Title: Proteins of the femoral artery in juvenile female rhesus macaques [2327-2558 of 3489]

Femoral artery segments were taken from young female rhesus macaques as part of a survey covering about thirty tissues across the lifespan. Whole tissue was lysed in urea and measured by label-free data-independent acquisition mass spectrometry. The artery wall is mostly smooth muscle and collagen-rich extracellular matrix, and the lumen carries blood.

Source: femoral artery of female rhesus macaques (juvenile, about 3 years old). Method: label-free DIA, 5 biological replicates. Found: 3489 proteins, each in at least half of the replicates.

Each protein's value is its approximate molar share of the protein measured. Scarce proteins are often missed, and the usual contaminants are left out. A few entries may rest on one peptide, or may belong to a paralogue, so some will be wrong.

UBA6 (Ubiquitin-like modifier-activating enzyme 6): 5.8 ppm; LSM6 (U6 snRNA-associated Sm-like protein LSm6): 5.8 ppm, seen in 4 of 5; F6SMR4: 5.8 ppm; A0A1D5QWA3: 5.8 ppm; EGK_06622 (E3 ubiquitin-protein ligase TRIM21): 5.8 ppm, seen in 3 of 5; HSPH1 (Heat shock protein 105 kDa): 5.8 ppm; ALDH3A2 (Aldehyde dehydrogenase): 5.8 ppm; ZC3H13 (Carboxypeptidase B2): 5.8 ppm; EPS8 (Epidermal growth factor receptor kinase substrate 8): 5.8 ppm; A0A1D5RD80: 5.8 ppm; ARHGEF1 (Rho guanine nucleotide exchange factor 1): 5.7 ppm, seen in 3 of 5; ATP6V1G1 (V-type proton ATPase subunit G): 5.7 ppm; ADAMTSL4 (ADAMTS like 4): 5.7 ppm; TBC1D17 (TBC1 domain family member 17): 5.7 ppm; MYG1 (MYG1 exonuclease): 5.7 ppm, seen in 4 of 5; SPAG9 (C-Jun-amino-terminal kinase-interacting protein 4): 5.7 ppm, seen in 4 of 5; NMT1 (Glycylpeptide N-tetradecanoyltransferase): 5.7 ppm; A0A1D5QIE6: 5.7 ppm.
RTCA (RNA 3'-terminal phosphate cyclase): 5.7 ppm; ASPA (Aspartoacylase): 5.7 ppm; GMPR2 (GMP reductase): 5.7 ppm; A0A0H4LDU1 (Immunglobulin light chain variable region): 5.7 ppm, seen in 4 of 5; EIF3M (Eukaryotic translation initiation factor 3 subunit M): 5.7 ppm; DBT (Dihydrolipoamide acetyltransferase component of pyruvate dehydrogenase complex): 5.7 ppm, seen in 4 of 5; EPN2 (Epsin 2): 5.7 ppm; CFHR2 (Complement factor H related 5): 5.7 ppm; PRKRA (Protein activator of interferon induced protein kinase EIF2AK2): 5.7 ppm; CNPY4 (Canopy FGF signaling regulator 4): 5.7 ppm, seen in 4 of 5; SMU1 (WD40 repeat-containing protein SMU1): 5.7 ppm; TRAM1 (Translocating chain-associated membrane protein): 5.7 ppm, seen in 3 of 5; F6QQW8: 5.7 ppm, seen in 4 of 5; A0A1D5R951: 5.7 ppm; ARMC5 (Armadillo repeat containing 5): 5.7 ppm, seen in 4 of 5; USP9X (ubiquitinyl hydrolase 1): 5.7 ppm; LRPPRC (Leucine-rich PPR motif-containing protein, mitochondrial): 5.6 ppm; EGK_06335 (Very-long-chain 3-oxoacyl-CoA reductase): 5.6 ppm.
ADK (Adenosine kinase): 5.6 ppm; IPO7 (Importin 7): 5.6 ppm; A0A1D5Q3M7: 5.6 ppm; EGK_18954 (Transcription elongation factor): 5.6 ppm; A0A1D5QVT3: 5.6 ppm, seen in 4 of 5; A0A1D5QUI5: 5.6 ppm, seen in 3 of 5; HS1BP3 (HCLS1-binding protein 3): 5.6 ppm, seen in 4 of 5; LOC699924 (pyrroline-5-carboxylate reductase): 5.6 ppm; APOM (Apolipoprotein M): 5.6 ppm, seen in 3 of 5; COMMD10 (COMM domain containing 10): 5.6 ppm, seen in 4 of 5; EGK_15245 (Nesprin-1): 5.6 ppm; PRXL2A (Peroxiredoxin-like 2A): 5.6 ppm; PAPSS2 (3'-phosphoadenosine 5'-phosphosulfate synthase 2): 5.6 ppm, seen in 4 of 5; A0A1D5QR02: 5.5 ppm; EIF3B (Eukaryotic translation initiation factor 3 subunit B): 5.5 ppm; S100A8 (Protein S100): 5.5 ppm, seen in 4 of 5; RAB27B (small monomeric GTPase): 5.5 ppm, seen in 4 of 5; F6YNU9: 5.5 ppm.
EEA1 (Early endosome antigen 1): 5.5 ppm; A0A1D5QCQ2: 5.5 ppm, seen in 4 of 5; FKBP4 (peptidylprolyl isomerase): 5.5 ppm; ADO (2-aminoethanethiol dioxygenase): 5.5 ppm; DHRS7 (Dehydrogenase/reductase SDR family member 7): 5.5 ppm; ACTR10 (Actin related protein 10): 5.5 ppm; AP1M1 (AP-1 complex subunit mu-1): 5.5 ppm, seen in 4 of 5; EGK_12814 (Copine-2): 5.5 ppm; A0A1D5QB22: 5.5 ppm; UBLCP1 (Ubiquitin-like domain-containing CTD phosphatase 1): 5.5 ppm, seen in 4 of 5; CASQ2 (Calsequestrin): 5.5 ppm, seen in 4 of 5; VASN (Vasorin): 5.5 ppm; A0A1D5QTJ7: 5.5 ppm; RAB9A (small monomeric GTPase): 5.5 ppm; XPNPEP1 (Xaa-Pro aminopeptidase 1): 5.4 ppm; A0A1D5QJQ3: 5.4 ppm; RTN4IP1 (NAD(P)H oxidoreductase RTN4IP1, mitochondrial): 5.4 ppm, seen in 3 of 5; NOP56 (Nucleolar protein 56): 5.4 ppm, seen in 4 of 5.
ITGA8 (Integrin alpha-8): 5.4 ppm; EGK_18661 (Mammalian defensins domain-containing protein): 5.4 ppm, seen in 3 of 5; SSRP1 (FACT complex subunit SSRP1): 5.4 ppm; OSBP (Oxysterol-binding protein): 5.4 ppm; ITPK1 (Inositol-tetrakisphosphate 1-kinase): 5.4 ppm; AKT1S1 (AKT1 substrate 1): 5.4 ppm; AP3B1 (AP-3 complex subunit beta): 5.4 ppm; USP8 (Ubiquitin carboxyl-terminal hydrolase 8): 5.4 ppm, seen in 4 of 5; STAM (Signal transducing adapter molecule 1): 5.4 ppm, seen in 4 of 5; RAP1GDS1 (Rap1 GTPase-GDP dissociation stimulator 1): 5.4 ppm; ARSB (Arylsulfatase B): 5.4 ppm; CBR4 (3-oxoacyl-[acyl-carrier-protein] reductase): 5.4 ppm; PSMC2 (26S proteasome regulatory subunit 7): 5.4 ppm; LAMTOR1 (Ragulator complex protein LAMTOR1): 5.4 ppm; F6U213: 5.4 ppm; CTNND1 (Catenin delta 1): 5.4 ppm; GUK1 (Guanylate kinase): 5.4 ppm; LHFPL2 (LHFPL tetraspan subfamily member 2 protein): 5.4 ppm, seen in 3 of 5.
NHERF1 (Na(+)/H(+) exchange regulatory cofactor NHE-RF1): 5.4 ppm, seen in 4 of 5; BPNT2 (Golgi-resident adenosine 3',5'-bisphosphate 3'-phosphatase): 5.4 ppm, seen in 4 of 5; F7GZF7: 5.4 ppm; EGK_18504 (Serpin domain-containing protein): 5.3 ppm; A0A1D5QJJ3: 5.3 ppm; ITGA3 (Integrin subunit alpha 3): 5.3 ppm; A0A1D5QJX1: 5.3 ppm; HEBP1 (Heme-binding protein 1): 5.3 ppm; PIK3R1 (Phosphatidylinositol 3-kinase regulatory subunit alpha isoform 2): 5.3 ppm, seen in 3 of 5; IKBIP (Inhibitor of nuclear factor kappa-B kinase-interacting protein isoform 2): 5.3 ppm, seen in 4 of 5; F6Y3G0: 5.3 ppm, seen in 4 of 5; CFP (Properdin): 5.3 ppm; GCHFR (GTP cyclohydrolase 1 feedback regulatory protein): 5.3 ppm, seen in 4 of 5; A0A1D5Q851: 5.3 ppm; AASDHPPT (L-aminoadipate-semialdehyde dehydrogenase-phosphopantetheinyl transferase): 5.3 ppm; ALOX5AP (Arachidonate 5-lipoxygenase-activating protein): 5.3 ppm, seen in 3 of 5; FNBP1 (Formin binding protein 1): 5.3 ppm; ARAF (non-specific serine/threonine protein kinase): 5.2 ppm, seen in 4 of 5.
F7EVM9: 5.2 ppm; A0A1D5Q950: 5.2 ppm, seen in 4 of 5; STAMBP (STAM-binding protein): 5.2 ppm; CRTAC1 (Cartilage acidic protein 1): 5.2 ppm; TTC38 (Tetratricopeptide repeat protein 38): 5.2 ppm; EIF2B1 (Translation initiation factor eIF2B subunit alpha): 5.2 ppm; EGK_04303 (CAP-Gly domain-containing protein): 5.2 ppm; A0A1D5QNQ0: 5.2 ppm; GTF2I (General transcription factor II-I): 5.2 ppm; A0A1D5QKM8: 5.2 ppm; SHMT2 (Serine hydroxymethyltransferase): 5.2 ppm; PPP6R1 (Protein phosphatase 6 regulatory subunit 1): 5.2 ppm; RAB23 (Ras-related protein Rab-23): 5.2 ppm; APP (Amyloid-beta A4 protein): 5.2 ppm, seen in 4 of 5; F11R (Junctional adhesion molecule A): 5.2 ppm, seen in 4 of 5; EGK_17680 (Secretory carrier-associated membrane protein): 5.2 ppm, seen in 4 of 5; A0A1D5QDY6: 5.2 ppm; A0A1D5R698: 5.2 ppm.
F7AS16: 5.2 ppm; FHL2 (Four and a half LIM domains 2): 5.2 ppm, seen in 4 of 5; CAMP (Cathelicidin antimicrobial peptide): 5.2 ppm, seen in 4 of 5; A0A1D5RL49: 5.1 ppm, seen in 4 of 5; A0A1D5Q8Z6: 5.1 ppm; AP1S2 (AP complex subunit sigma): 5.1 ppm, seen in 4 of 5; ANKFY1 (Rabankyrin-5): 5.1 ppm; STAT5A (Signal transducer and activator of transcription): 5.1 ppm; SEPTIN10 (Septin 10): 5.1 ppm; EGK_01461 (Spectrin alpha chain, erythrocytic 1): 5.1 ppm; ENAH (Protein enabled homolog): 5.1 ppm; SRP68 (Signal recognition particle subunit SRP68): 5.1 ppm; GPLD1 (Phosphatidylinositol-glycan-specific phospholipase D): 5.1 ppm; BCAP29 (tRNA-dihydrouridine(20a/20b) synthase [NAD(P)+]-like): 5.1 ppm; PPIC (Peptidyl-prolyl cis-trans isomerase): 5.1 ppm, seen in 4 of 5; A0A1D5R4E3: 5.1 ppm; YKT6 (Synaptobrevin homolog YKT6): 5.1 ppm; A0A1D5QHY8: 5.1 ppm, seen in 4 of 5.
F7B6L8: 5.1 ppm; PTCD2 (Pentatricopeptide repeat-containing protein 2, mitochondrial): 5.1 ppm; EGK_09942 (Perilipin-4): 5.1 ppm; A0A1D5RCJ5: 5.1 ppm; GULP1 (PTB domain-containing engulfment adapter protein 1): 5.1 ppm; A0A1D5QM85: 5.1 ppm; THOP1 (Thimet oligopeptidase): 5.1 ppm, seen in 4 of 5; MYO1F (Myosin IF): 5.1 ppm; CYTH2 (Cytohesin-2): 5.1 ppm; GAR1 (H/ACA ribonucleoprotein complex subunit): 5.1 ppm, seen in 4 of 5; F7GWU2: 5.1 ppm; MAP2K2 (Dual specificity mitogen-activated protein kinase kinase 2): 5.1 ppm; SYNC (Syncoilin, intermediate filament protein): 5.1 ppm; EGK_21338 (Ig-like domain-containing protein): 5.1 ppm, seen in 4 of 5; A0A1D5Q7F7: 5.1 ppm; DHX29 (ATP-dependent RNA helicase DHX29): 5 ppm; ITGA2B (Integrin alpha-IIb): 5 ppm; DRG1 (Developmentally-regulated GTP-binding protein 1): 5 ppm, seen in 4 of 5.
ENTPD3 (Ectonucleoside triphosphate diphosphohydrolase 3): 5 ppm; TMX1 (Thioredoxin-related transmembrane protein 1): 5 ppm, seen in 4 of 5; PPFIBP1 (PPFIA binding protein 1): 5 ppm; PRKCB (Protein kinase C): 5 ppm; GBP1 (Interferon-induced guanylate-binding protein 1): 5 ppm, seen in 4 of 5; NFIC (Nuclear factor 1): 5 ppm; GRK2 (G protein-coupled receptor kinase): 5 ppm; PRTFDC1 (Hypoxanthine phosphoribosyltransferase): 5 ppm; F7G2K5: 5 ppm; A0A1D5RCP6: 5 ppm; ABHD11 (sn-1-specific diacylglycerol lipase ABHD11): 5 ppm; CNTN1 (Contactin-1): 5 ppm, seen in 4 of 5; PPP2R5A (Serine/threonine-protein phosphatase 2A 56 kDa regulatory subunit): 5 ppm; F7HJF7: 5 ppm, seen in 4 of 5; COX16 (Cytochrome c oxidase assembly protein COX16 homolog, mitochondrial): 5 ppm, seen in 3 of 5; A0A1D5QJW4: 5 ppm; BTF3L4 (Transcription factor BTF3): 5 ppm, seen in 4 of 5; VPS11 (Vacuolar protein sorting-associated protein 11 homolog): 5 ppm, seen in 3 of 5.
FLAD1 (FAD synthase): 4.9 ppm; STXBP3 (Syntaxin-binding protein 3): 4.9 ppm; A0A1D5QB24: 4.9 ppm; ERICH4 (2-oxoisovalerate dehydrogenase subunit alpha): 4.9 ppm, seen in 4 of 5; NAPRT (Nicotinate phosphoribosyltransferase): 4.9 ppm; EGK_06006 (EH domain-binding protein 1-like protein 1): 4.9 ppm; TOMM5 (Mitochondrial import receptor subunit TOM5 homolog isoform 1): 4.9 ppm; JUP (Junction plakoglobin): 4.9 ppm; MZT2B (Mitotic spindle organizing protein 2B): 4.9 ppm; F7ADC4: 4.9 ppm, seen in 4 of 5; TPP2 (Tripeptidyl-peptidase 2): 4.9 ppm; TBCD (Tubulin-specific chaperone D): 4.9 ppm; MYO18A (Unconventional myosin-XVIIIa): 4.9 ppm, seen in 4 of 5; GABARAPL2 (Gamma-aminobutyric acid receptor-associated protein-like 2): 4.9 ppm; SLC22A3 (Solute carrier family 22 member 3): 4.9 ppm, seen in 4 of 5; LRRC57 (Leucine-rich repeat-containing protein 57): 4.9 ppm; EGK_03638 (LIM zinc-binding domain-containing protein): 4.8 ppm; F6SCE9: 4.8 ppm, seen in 3 of 5.
RCC1 (Regulator of chromosome condensation): 4.8 ppm, seen in 4 of 5; A0A1D5RAC9: 4.8 ppm; STK38L (non-specific serine/threonine protein kinase): 4.8 ppm; EGK_16541 (Neurolysin, mitochondrial): 4.8 ppm; PLGRKT (Plasminogen receptor with a C-terminal lysine): 4.8 ppm, seen in 3 of 5; PRPSAP2 (Phosphoribosyl pyrophosphate synthase-associated protein 2): 4.8 ppm; A0A1D5R913: 4.8 ppm; DPM1 (Dolichol-phosphate mannosyltransferase subunit 1): 4.8 ppm; PPM1A (Protein phosphatase 1A): 4.8 ppm; SDSL (L-serine deaminase): 4.8 ppm, seen in 4 of 5; DIAPH1 (Protein diaphanous homolog 1): 4.8 ppm; A0A1D5Q0P9: 4.8 ppm; EIF3H (Eukaryotic translation initiation factor 3 subunit H): 4.8 ppm; ARHGEF2 (Rho guanine nucleotide exchange factor 2): 4.8 ppm, seen in 4 of 5; EPM2AIP1 (EPM2A interacting protein 1): 4.8 ppm; PFDN4 (Prefoldin subunit 4): 4.8 ppm; PUF60 (Poly(U)-binding-splicing factor PUF60): 4.8 ppm; A0A1D5QMK7: 4.8 ppm, seen in 3 of 5.
TXNDC9 (Thioredoxin domain-containing protein 9): 4.8 ppm; QNG1 (Queuosine 5'-phosphate N-glycosylase/hydrolase): 4.8 ppm; A0A1D5Q4L1: 4.8 ppm; NCK1 (Cytoplasmic protein): 4.8 ppm; CPT1A (Carnitine O-palmitoyltransferase 1, liver isoform): 4.8 ppm; A0A1D5R0R4: 4.8 ppm; ARRB1 (Beta-arrestin-1): 4.7 ppm; PLXNB2 (Plexin-B2): 4.7 ppm; C1R (Complement C1r subcomponent): 4.7 ppm; PI4KA (Phosphatidylinositol 4-kinase alpha): 4.7 ppm; EGK_04922 (Secreted phosphoprotein 24): 4.7 ppm; C6 (Complement component C6): 4.7 ppm; F7HMG3: 4.7 ppm; SERPINA6 (Corticosteroid-binding globulin): 4.7 ppm; ICAM1 (Intercellular adhesion molecule 1): 4.7 ppm; TRIM47 (E3 ubiquitin-protein ligase TRIM47): 4.7 ppm.